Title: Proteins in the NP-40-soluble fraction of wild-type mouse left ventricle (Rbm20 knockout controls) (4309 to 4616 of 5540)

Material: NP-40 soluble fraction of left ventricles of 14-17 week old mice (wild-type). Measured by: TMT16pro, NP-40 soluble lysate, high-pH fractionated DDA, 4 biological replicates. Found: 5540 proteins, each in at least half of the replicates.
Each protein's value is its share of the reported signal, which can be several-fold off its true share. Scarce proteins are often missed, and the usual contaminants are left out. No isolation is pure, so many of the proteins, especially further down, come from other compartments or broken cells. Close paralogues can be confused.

rank	symbol	name	abundance (ppm)	annotated_in
4309	Unc119b	Protein unc-119 homolog B	10	cell projection and cilium
4310	Klhl21	Kelch-like protein 21	10	cytoplasm and cytoskeleton
4311	Nabp2	SOSS complex subunit B1	10	nucleus
4312	Mta3	Metastasis-associated protein MTA3	10	nucleus and cytoplasm
4313	Ankh	Mineralization regulator ANKH	10	cell membrane
4314	Fbxw11	F-box/WD repeat-containing protein 11	10	cytoplasm and nucleus
4315	Rasgrp2	RAS guanyl-releasing protein 2	10	cytoplasm and cytosol
4316	Palm	Paralemmin-1	10	cell membrane and cell projection
4317	Slc3a2	Amino acid transporter heavy chain SLC3A2	10	apical cell membrane and cell membrane
4318	Arpc5	Actin-related protein 2/3 complex subunit 5	9.9	cytoplasm and cytoskeleton
4319	Ndrg4	Protein NDRG4	9.9	cytoplasm and cytosol
4320	Septin5	Septin-5	9.9	cytoplasm and cytoskeleton
4321	Tcn2	Transcobalamin-2	9.9	secreted
4322	Parm1	Prostate androgen-regulated mucin-like protein 1 homolog	9.9	cell membrane and Golgi
4323	Slc38a2	Sodium-coupled neutral amino acid symporter 2	9.9	cell membrane
4324	Aasdhppt	L-aminoadipate-semialdehyde dehydrogenase-phosphopantetheinyl transferase	9.9	cytoplasm and cytosol
4325	Scai	Protein SCAI	9.9	membrane and nucleus
4326	Add2	Beta-adducin	9.9	cytoplasm and cytoskeleton
4327	Rxra	Retinoic acid receptor RXR-alpha	9.9	nucleus and cytoplasm
4328	Itga9	Integrin alpha-9	9.8	membrane
4329	Creb1	Cyclic AMP-responsive element-binding protein 1	9.8	nucleus
4330	Ring1	E3 ubiquitin-protein ligase RING1	9.8	nucleus
4331	Kdm1b	Lysine-specific histone demethylase 1B	9.8	nucleus and chromosome
4332	Ercc2	General transcription and DNA repair factor IIH helicase subunit XPD	9.8	nucleus and cytoplasm
4333	Traf3	TNF receptor-associated factor 3	9.8	cytoplasm and endosome
4334	Ap5z1	AP-5 complex subunit zeta-1	9.8	cytoplasm and nucleus
4335	Arhgef17	Rho guanine nucleotide exchange factor 17	9.8	
4336	Prkag2	5'-AMP-activated protein kinase subunit gamma-2	9.8	
4337	Phaf1	Phagosome assembly factor 1	9.8	cytoplasm and preautophagosomal structure
4338	Emilin2	EMILIN-2	9.7	secreted and extracellular space
4339	Fkbp1a	Peptidyl-prolyl cis-trans isomerase FKBP1A	9.7	cytoplasm and cytosol
4340	Cpne2	Copine-2	9.7	cytoplasm and nucleus
4341	Cyb5a	Cytochrome b5	9.7	endoplasmic reticulum and microsome membrane
4342	Wdr41	WD repeat-containing protein 41	9.7	cytoplasm
4343	Mtx2	Metaxin-2	9.7	mitochondrion
4344	Sh3pxd2a	SH3 and PX domain-containing protein 2A	9.7	cytoplasm and cell projection
4345	Tspan31	Tetraspanin-31	9.7	membrane
4346	Ei24	Etoposide-induced protein 2.4	9.7	nucleus and cytoplasm
4347	Rrp1	Ribosomal RNA processing protein 1 homolog A	9.7	nucleus and nucleolus
4348	Timm13	Mitochondrial import inner membrane translocase subunit Tim13	9.6	mitochondrion
4349	Phf20l1	PHD finger protein 20-like protein 1	9.6	nucleus
4350	Thra	Thyroid hormone receptor alpha	9.6	nucleus and cytoplasm
4351	Tapt1	Transmembrane anterior posterior transformation protein 1	9.6	cytoplasm and cytoskeleton
4352	Mbnl1	Muscleblind-like protein 1	9.6	nucleus and cytoplasm
4353	Dipk2a	Divergent protein kinase domain 2A	9.6	Golgi and cytoplasmic vesicle
4354	Pde4b	Phosphodiesterase	9.6	
4355	Rap2c	Ras-related protein Rap-2c	9.6	cytoplasm and recycling endosome membrane
4356	Prkab2	5'-AMP-activated protein kinase subunit beta-2	9.5	
4357	Tbc1d1	TBC1 domain family member 1	9.5	nucleus
4358	Hlcs	Biotin--protein ligase	9.5	cytoplasm and mitochondrion
4359	Gdpd1	Lysophospholipase D GDPD1	9.5	cytoplasm and membrane
4360	Fibp	Acidic fibroblast growth factor intracellular-binding protein	9.5	nucleus and endomembrane system
4361	Pcf11	Pre-mRNA cleavage complex 2 protein Pcf11	9.5	nucleus
4362	Epn3	Epsin-3	9.5	cytoplasm and cell cortex
4363	Dapk2	Death-associated protein kinase 2	9.5	cytoplasm and cytoplasmic vesicle
4364	Gltp	Glycolipid transfer protein	9.5	cytoplasm
4365	Slc25a10	Mitochondrial dicarboxylate carrier	9.5	mitochondrion
4366	Adcy9	Adenylate cyclase type 9	9.5	cell membrane
4367	Nubpl	Iron-sulfur cluster transfer protein NUBPL	9.5	mitochondrion
4368	Cog8	Conserved oligomeric Golgi complex subunit 8	9.5	Golgi
4369	Gtf3c2	General transcription factor 3C polypeptide 2	9.5	nucleus
4370	Tulp3	Tubby-related protein 3	9.5	nucleus and cell membrane
4371	Gm14399	Predicted gene 14399	9.5	
4372	Pold3	DNA polymerase delta subunit 3	9.5	cytoplasm and nucleus
4373	Pcyox1l	Prenylcysteine oxidase 1-like	9.5	secreted
4374	Napg	Gamma-soluble NSF attachment protein	9.4	membrane and Golgi
4375	Hpcal1	Hippocalcin-like protein 1	9.4	membrane
4376	Dnm1	Dynamin-1	9.4	cell membrane and membrane
4377	Rmnd1	Required for meiotic nuclear division protein 1 homolog	9.4	mitochondrion
4378	Lnx2	Ligand of Numb protein X 2	9.4	
4379	Efnb3	Ephrin-B3	9.4	membrane
4380	Slc25a51	Mitochondrial nicotinamide adenine dinucleotide transporter SLC25A51	9.4	mitochondrion
4381	Srbd1	S1 RNA-binding domain-containing protein 1	9.4	
4382	Tspyl1	Testis-specific Y-encoded-like protein 1	9.4	nucleus and nucleolus
4383	Ctu2	Cytoplasmic tRNA 2-thiolation protein 2	9.4	cytoplasm
4384	Wdr45	WD repeat domain phosphoinositide-interacting protein 4	9.4	preautophagosomal structure and cytoplasm
4385	Sap18	Histone deacetylase complex subunit SAP18	9.3	nucleus and cytoplasm
4386	Wdr89	WD repeat-containing protein 89	9.3	
4387	Stk3	Serine/threonine-protein kinase 3	9.3	cytoplasm and nucleus
4388	Nf1	Neurofibromin	9.3	nucleus and nucleolus
4389	Terf2	Telomeric repeat-binding factor 2	9.3	nucleus and chromosome
4390	Snu13	NHP2-like protein 1	9.3	nucleus and nucleolus
4391	Pla2g12a	Group XIIA secretory phospholipase A2	9.3	secreted and cytoplasm
4392	Kbtbd4	Kelch repeat and BTB domain-containing protein 4	9.3	
4393	Ndnf	Protein NDNF	9.3	secreted
4394	Eif4e	Eukaryotic translation initiation factor 4E	9.3	cytoplasm and p-body
4395	Ggps1	Geranylgeranyl pyrophosphate synthase	9.3	cytoplasm and perinuclear region
4396	Def8	Differentially expressed in FDCP 8	9.3	
4397	Ppm1l	Protein phosphatase 1L	9.2	membrane
4398	Slc2a1	Solute carrier family 2, facilitated glucose transporter member 1	9.2	cell membrane and photoreceptor inner segment
4399	Mrpl34	Large ribosomal subunit protein bL34m	9.2	mitochondrion
4400	Apaf1	Apoptotic protease-activating factor 1	9.2	cytoplasm
4401	Ltv1	Protein LTV1 homolog	9.2	
4402	Isoc2b	Isochorismatase domain-containing protein 2B	9.2	cytoplasm and nucleus
4403	Krt7	Keratin, type II cytoskeletal 7	9.2	
4404	Setd1a	Histone-lysine N-methyltransferase SETD1A	9.2	nucleus and chromosome
4405	Crebbp	Histone lysine acetyltransferase CREBBP	9.2	cytoplasm and nucleus
4406	Alkbh7	Alpha-ketoglutarate-dependent dioxygenase alkB homolog 7, mitochondrial	9.1	mitochondrion
4407	Nup188	Nucleoporin NUP188	9.1	nucleus and nuclear pore complex
4408	Acsl5	Long-chain-fatty-acid--CoA ligase 5	9.1	mitochondrion and endoplasmic reticulum
4409	Nmral1	NmrA-like family domain-containing protein 1	9.1	cytoplasm and perinuclear region
4410	Smim12	Small integral membrane protein 12	9.1	membrane
4411	Aktip	AKT-interacting protein	9.1	cytoplasm and cell membrane
4412	Nt5dc2	5'-nucleotidase domain-containing 2	9.1	
4413	Cfap20	Cilia- and flagella-associated protein 20	9.1	nucleus and cytoplasm
4414	Kbtbd2	Kelch repeat and BTB domain-containing protein 2	9.1	
4415	Snrnp40	U5 small nuclear ribonucleoprotein 40 kDa protein	9.1	nucleus
4416	Pnkd	Probable thioesterase PNKD	9.1	cell membrane and mitochondrion
4417	Mospd2	Motile sperm domain-containing protein 2	9.1	endoplasmic reticulum
4418	Lypla2	Acyl-protein thioesterase 2	9.1	cytoplasm
4419	Commd5	COMM domain-containing protein 5	9.1	nucleus and cytoplasm
4420	Ifnar2	Interferon alpha/beta receptor 2	9	cell membrane and secreted
4421	Map1lc3a	Microtubule-associated protein 1 light chain 3 alpha	9	endomembrane system and cytoplasmic vesicle
4422	Lbp	Lipopolysaccharide-binding protein	9	secreted and cytoplasmic granule membrane
4423	Prkcb	Protein kinase C beta type	9	cytoplasm and nucleus
4424	Sbno1	Protein strawberry notch homolog 1	9	nucleus
4425	Snx33	Sorting nexin-33	9	cytoplasm and cytosol
4426	Hkdc1	Hexokinase HKDC1	9	cytoplasm and mitochondrion
4427	Akr1c19	Aldo-keto reductase family 1, member C19	9	
4428	Ripor1	Rho family-interacting cell polarization regulator 1	9	cytoplasm and Golgi
4429	Sgta	Small glutamine-rich tetratricopeptide repeat-containing protein alpha	9	cytoplasm and nucleus
4430	Ptms	Parathymosin	9	
4431	Ptprg	Receptor-type tyrosine-protein phosphatase gamma	9	membrane
4432	Heatr5a	HEAT repeat-containing protein 5A	9	
4433	Abcc4	ATP-binding cassette sub-family C member 4	9	basolateral cell membrane and apical cell membrane
4434	Gtf2e1	General transcription factor IIE subunit 1	9	nucleus
4435	Crppa	D-ribitol-5-phosphate cytidylyltransferase	9	cytoplasm and cytosol
4436	Cdk5rap1	Mitochondrial tRNA methylthiotransferase CDK5RAP1	9	mitochondrion
4437	Nhlrc1	E3 ubiquitin-protein ligase NHLRC1	8.9	endoplasmic reticulum and nucleus
4438	Rcbtb2	RCC1 and BTB domain-containing protein 2	8.9	cytoplasmic vesicle and secretory vesicle
4439	Arfgef1	Brefeldin A-inhibited guanine nucleotide-exchange protein 1	8.9	cytoplasm and perinuclear region
4440	Mettl22	Methyltransferase-like protein 22	8.9	nucleus
4441	Podxl	Podocalyxin	8.9	apical cell membrane and cell projection
4442	Sltm	SAFB-like transcription modulator	8.9	nucleus
4443	Setdb1	Histone-lysine N-methyltransferase SETDB1	8.9	nucleus and chromosome
4444	Fam234a	Protein FAM234A	8.9	membrane
4445	Cyria	CYFIP-related Rac1 interactor A	8.9	membrane
4446	Plekha1	Pleckstrin homology domain-containing family A member 1	8.9	cytoplasm and cell membrane
4447	Trip6	Thyroid receptor-interacting protein 6	8.9	cytoplasm and cytoskeleton
4448	Dcun1d1	DCN1-like protein 1	8.9	nucleus and cytoplasm
4449	Csnk1d	Casein kinase I isoform delta	8.9	cytoplasm and nucleus
4450	Smad3	Mothers against decapentaplegic homolog 3	8.9	cytoplasm and nucleus
4451	Dnmbp	Dynamin-binding protein	8.9	cytoplasm and Golgi
4452	Ddx47	Probable ATP-dependent RNA helicase DDX47	8.9	nucleus and nucleolus
4453	Dgat2	Diacylglycerol O-acyltransferase 2	8.8	endoplasmic reticulum and lipid droplet
4454	Rcor1	REST corepressor 1	8.8	nucleus
4455	Zfpl1	Zinc finger protein-like 1	8.8	Golgi
4456	Ark2n	Protein ARK2N	8.8	nucleus
4457	Sh2b1	SH2B adapter protein 1	8.8	cytoplasm and membrane
4458	Rfc4	Replication factor C subunit 4	8.8	nucleus
4459	Aldoc	Fructose-bisphosphate aldolase C	8.8	
4460	Ces1b	Carboxylic ester hydrolase	8.8	
4461	Usp46	Ubiquitin carboxyl-terminal hydrolase 46	8.8	cytoplasm
4462	Nsmce1	Non-structural maintenance of chromosomes element 1 homolog	8.8	nucleus and chromosome
4463	Parp10	Protein mono-ADP-ribosyltransferase PARP10	8.8	cytoplasm and nucleus
4464	Bltp2	Bridge-like lipid transfer protein family member 2	8.8	cell membrane and endoplasmic reticulum
4465	Senp8	Sentrin-specific protease 8	8.8	
4466	B3glct	Beta-1,3-glucosyltransferase	8.8	endoplasmic reticulum
4467	Inpp5b	Type II inositol 1,4,5-trisphosphate 5-phosphatase	8.8	cytoplasm and cytosol
4468	Parg	Poly(ADP-ribose) glycohydrolase	8.8	nucleus
4469	Mgst1	Microsomal glutathione S-transferase 1	8.7	endoplasmic reticulum and mitochondrion
4470	Ighmbp2	DNA-binding protein SMUBP-2	8.7	nucleus and cytoplasm
4471	Stxbp6	Syntaxin-binding protein 6	8.7	cytoplasm and membrane
4472	Tmed9	Transmembrane emp24 domain-containing protein 9	8.7	endoplasmic reticulum and Golgi
4473	Filip1l	Filamin A-interacting protein 1-like	8.7	cytoplasm and membrane
4474	Pgs1	CDP-diacylglycerol--glycerol-3-phosphate 3-phosphatidyltransferase, mitochondrial	8.7	mitochondrion
4475	Map4k3	Mitogen-activated protein kinase kinase kinase kinase 3	8.7	
4476	Iqgap2	Ras GTPase-activating-like protein IQGAP2	8.7	
4477	Nras	GTPase NRas	8.7	cell membrane and Golgi
4478	Syn1	Synapsin-1	8.7	synapse and Golgi
4479	Nudt14	Uridine diphosphate glucose pyrophosphatase NUDT14	8.7	cytoplasm
4480	Gns	N-acetylglucosamine-6-sulfatase	8.7	lysosome
4481	Carhsp1	Calcium-regulated heat stable protein 1	8.7	cytoplasm and p-body
4482	Phldb2	Pleckstrin homology-like domain family B member 2	8.7	cytoplasm and membrane
4483	Srp19	Signal recognition particle 19 kDa protein	8.7	cytoplasm and nucleus
4484	Smg1	Serine/threonine-protein kinase SMG1	8.7	nucleus and cytoplasm
4485	Dok2	Docking protein 2	8.7	
4486	Poll	DNA polymerase lambda	8.6	nucleus
4487	Tubb2b	Tubulin beta-2B chain	8.6	cytoplasm and cytoskeleton
4488	Ccdc90b	Coiled-coil domain-containing protein 90B, mitochondrial	8.6	mitochondrion
4489	Dpt	Dermatopontin	8.6	secreted and extracellular space
4490	Phf2	Lysine-specific demethylase PHF2	8.6	nucleus and nucleolus
4491	Cst6	Cystatin E/M	8.6	
4492	Usp11	Ubiquitin carboxyl-terminal hydrolase 11	8.6	nucleus and cytoplasm
4493	Ncor1	Nuclear receptor corepressor 1	8.6	nucleus
4494	Rbm8a	RNA-binding protein 8A	8.6	nucleus and cytoplasm
4495	Vav2	Guanine nucleotide exchange factor VAV2	8.6	
4496	Ap3s1	AP-3 complex subunit sigma-1	8.6	Golgi and cytoplasmic vesicle membrane
4497	Trp53rka	non-specific serine/threonine protein kinase	8.6	
4498	Timm22	Mitochondrial import inner membrane translocase subunit Tim22	8.6	mitochondrion
4499	Klhl9	Kelch-like protein 9	8.6	
4500	Gcc1	GRIP and coiled-coil domain-containing protein 1	8.6	cytoplasm and Golgi
4501	Plcl2	Inactive phospholipase C-like protein 2	8.6	cytoplasm
4502	Sync	Syncoilin	8.6	cytoplasm and perinuclear region
4503	Gne	Bifunctional UDP-N-acetylglucosamine 2-epimerase/N-acetylmannosamine kinase	8.6	cytoplasm and cytosol
4504	D17h6s53e	Uncharacterized protein C6orf47 homolog	8.6	
4505	Stub1	E3 ubiquitin-protein ligase CHIP	8.6	cytoplasm and nucleus
4506	Hp	Haptoglobin	8.6	secreted
4507	Khdrbs3	KH domain-containing, RNA-binding, signal transduction-associated protein 3	8.5	nucleus
4508	Sp100	Nuclear autoantigen Sp-100	8.5	nucleus and pml body
4509	Snx30	Sorting nexin-30	8.5	early endosome membrane
4510	Irak4	Interleukin-1 receptor-associated kinase 4	8.5	cytoplasm
4511	Qtrt1	Queuine tRNA-ribosyltransferase catalytic subunit 1	8.5	cytoplasm and mitochondrion
4512	F11r	Junctional adhesion molecule A	8.5	cell junction and tight junction
4513	Chchd1	Small ribosomal subunit protein mS37	8.5	mitochondrion and nucleus
4514	Fcgrt	IgG receptor FcRn large subunit p51	8.5	cell membrane and endosome membrane
4515	Ints10	Integrator complex subunit 10	8.5	nucleus
4516	Trak2	Trafficking protein, kinesin-binding 2	8.5	
4517	Fyb1	FYN-binding protein 1	8.5	cytoplasm and nucleus
4518	Alkbh5	RNA demethylase ALKBH5	8.5	nucleus
4519	Abl1	Tyrosine-protein kinase ABL1	8.5	cytoplasm and cytoskeleton
4520	Plvap	Plasmalemma vesicle-associated protein	8.5	cell membrane and membrane
4521	Pin1	Peptidyl-prolyl cis-trans isomerase NIMA-interacting 1	8.5	nucleus and cytoplasm
4522	S100a1	Protein S100-A1	8.5	cytoplasm and sarcoplasmic reticulum
4523	Cstb	Cystatin-B	8.5	cytoplasm
4524	Lmtk2	Serine/threonine-protein kinase LMTK2	8.4	membrane
4525	Depdc5	GATOR1 complex protein DEPDC5	8.4	lysosome and cytoplasm
4526	Me2	NAD-dependent malic enzyme, mitochondrial	8.4	mitochondrion
4527	Nudt9	ADP-ribose pyrophosphatase, mitochondrial	8.4	mitochondrion
4528	Ralbp1	RalA-binding protein 1	8.4	cell membrane and cytoplasm
4529	Sgpp1	Sphingosine-1-phosphate phosphatase 1	8.4	endoplasmic reticulum and cell membrane
4530	Rsad1	Radical S-adenosyl methionine domain-containing protein 1, mitochondrial	8.4	mitochondrion
4531	Rapgef3	Rap guanine nucleotide exchange factor 3	8.4	cytoplasm and membrane
4532	Klhdc10	Kelch domain-containing protein 10	8.4	nucleus and cytoplasm
4533	Ahctf1	Protein ELYS	8.4	chromosome and centromere
4534	Hcfc2	Host cell factor 2	8.4	cytoplasm and nucleus
4535	Ctsa	Lysosomal protective protein	8.4	lysosome
4536	Ntpcr	Cancer-related nucleoside-triphosphatase homolog	8.3	
4537	Slc25a35	Solute carrier family 25 member 35	8.3	mitochondrion
4538	Ubxn8	UBX domain-containing protein 8	8.3	endoplasmic reticulum
4539	Stam2	Signal transducing adapter molecule 2	8.3	cytoplasm and early endosome membrane
4540	Uck2	Uridine-cytidine kinase 2	8.3	
4541	Hemk2	Methyltransferase HEMK2	8.3	nucleus
4542	Epdr1	Mammalian ependymin-related protein 1	8.3	lysosome and secreted
4543	Ak6	Adenylate kinase isoenzyme 6	8.2	cytoplasm and nucleus
4544	Cnot7	CCR4-NOT transcription complex subunit 7	8.2	nucleus and cytoplasm
4545	Fhip2a	FHF complex subunit HOOK interacting protein 2A	8.2	
4546	She	SH2 domain-containing adapter protein E	8.2	
4547	Ca14	Carbonic anhydrase 14	8.2	membrane
4548	Nol10	Nucleolar protein 10	8.2	nucleus and nucleolus
4549	Mvd	Diphosphomevalonate decarboxylase	8.2	cytoplasm
4550	Tmem214	Transmembrane protein 214	8.2	endoplasmic reticulum
4551	Mdp1	Magnesium-dependent phosphatase 1	8.2	
4552	Meak7	MTOR-associated protein MEAK7	8.2	membrane and cytoplasm
4553	Commd1	COMM domain-containing protein 1	8.2	nucleus and cytoplasm
4554	Bola1	BolA-like protein 1	8.2	mitochondrion
4555	Glmn	Glomulin	8.2	
4556	Pcbp4	Poly(rC)-binding protein 4	8.2	cytoplasm
4557	Nova2	RNA-binding protein Nova-2	8.2	nucleus
4558	Igkv4-61	Immunoglobulin kappa chain variable 4-61	8.1	
4559	Dnlz	DNL-type zinc finger protein	8.1	mitochondrion
4560	Psat1	Phosphoserine aminotransferase	8.1	
4561	Idua	Alpha-L-iduronidase	8.1	lysosome
4562	Vti1a	Vesicle transport through interaction with t-SNAREs homolog 1A	8.1	Golgi
4563	Rsbn1	Lysine-specific demethylase 9	8.1	nucleus
4564	Slc25a15	Mitochondrial ornithine transporter 1	8.1	mitochondrion
4565	Sfxn3	Sideroflexin-3	8.1	mitochondrion
4566	Rngtt	mRNA-capping enzyme	8	nucleus
4567	Ufc1	Ubiquitin-fold modifier-conjugating enzyme 1	8	
4568	Intu	Protein inturned	8	cytoplasm and cell surface
4569	Hnrnpdl	Heterogeneous nuclear ribonucleoprotein D-like	8	nucleus and cytoplasm
4570	Gipc3	PDZ domain-containing protein GIPC3	8	
4571	Tbc1d22b	TBC1 domain family, member 22B	8	
4572	Rin3	Ras and Rab interactor 3	8	cytoplasm and cytoplasmic vesicle
4573	Nrbp1	Nuclear receptor-binding protein	8	cytoplasm and cell cortex
4574	Ccpg1	Cell cycle progression protein 1	8	cytoplasmic granule membrane
4575	Pde4dip	Myomegalin	8	cytoplasm and cytoskeleton
4576	Ddx56	Probable ATP-dependent RNA helicase DDX56	8	nucleus and nucleolus
4577	Znf593	Zinc finger protein 593	8	nucleus and nucleolus
4578	Pdxp	Chronophin	8	cytoplasm and cytosol
4579	Icam1	Intercellular adhesion molecule 1	8	membrane
4580	Plpp3	Phospholipid phosphatase 3	8	cell membrane and basolateral cell membrane
4581	Tex264	Testis-expressed protein 264 homolog	8	endoplasmic reticulum and cytoplasmic vesicle
4582	Pdk3	[Pyruvate dehydrogenase (acetyl-transferring)] kinase isozyme 3, mitochondrial	8	mitochondrion
4583	Rab33b	Ras-related protein Rab-33B	8	Golgi and preautophagosomal structure membrane
4584	Exosc2	Exosome complex component RRP4	8	cytoplasm and nucleus
4585	Csf1r	Macrophage colony-stimulating factor 1 receptor	7.9	cell membrane
4586	Bax	Apoptosis regulator BAX	7.9	mitochondrion and cytoplasm
4587	Grwd1	Glutamate-rich WD repeat-containing protein 1	7.9	nucleus and nucleolus
4588	Rab4a	Ras-related protein Rab-4A	7.9	membrane and cytoplasm
4589	Sumo1	Small ubiquitin-related modifier 1	7.9	nucleus and cytoplasm
4590	Slc29a1	Equilibrative nucleoside transporter 1	7.9	basolateral cell membrane and apical cell membrane
4591	Csnk2a2	Casein kinase II subunit alpha'	7.9	nucleus and cytoplasm
4592	Gpam	Glycerol-3-phosphate acyltransferase 1, mitochondrial	7.9	mitochondrion
4593	Ehmt1	Histone-lysine N-methyltransferase EHMT1	7.9	nucleus and chromosome
4594	Timm8a1	Mitochondrial import inner membrane translocase subunit Tim8 A	7.9	mitochondrion
4595	Lyrm9	LYR motif-containing protein 9	7.9	
4596	Cdk9	Cyclin-dependent kinase 9	7.9	nucleus and cytoplasm
4597	Rexo4	RNA exonuclease 4	7.9	nucleus and nucleolus
4598	Hdac3	Histone deacetylase 3	7.9	nucleus and chromosome
4599	Wdr19	WD repeat-containing protein 19	7.9	cell projection and cilium
4600	Lmod1	Leiomodin-1	7.9	cytoplasm and myofibril
4601	Fra10ac1	Protein FRA10AC1 homolog	7.8	nucleus
4602	Ighv5-12	Immunoglobulin heavy variable 5-12	7.8	
4603	Patl1	Protein PAT1 homolog 1	7.8	cytoplasm and p-body
4604	Lypd8l	EP1	7.8	
4605	Tango6	Transport and Golgi organization protein 6 homolog	7.8	membrane
4606	Siah1a	E3 ubiquitin-protein ligase SIAH1A	7.8	cytoplasm and nucleus
4607	Bmp1	Bone morphogenetic protein 1	7.8	Golgi and secreted
4608	Clec14a	C-type lectin domain family 14 member A	7.7	membrane
4609	Atox1	Copper transport protein ATOX1	7.7	
4610	Tmem11	Transmembrane protein 11, mitochondrial	7.7	mitochondrion
4611	Dsc2	Desmocollin-2	7.7	cell membrane and cell junction
4612	Uqcc5	Ubiquinol-cytochrome c reductase complex assembly factor 5	7.7	mitochondrion
4613	Nr2f2	COUP transcription factor 2	7.7	nucleus
4614	Fip1l1	Pre-mRNA 3'-end-processing factor FIP1	7.7	nucleus
4615	Wdr24	GATOR2 complex protein WDR24	7.7	lysosome
4616	Zbtb16	Zinc finger and BTB domain-containing 16	7.7	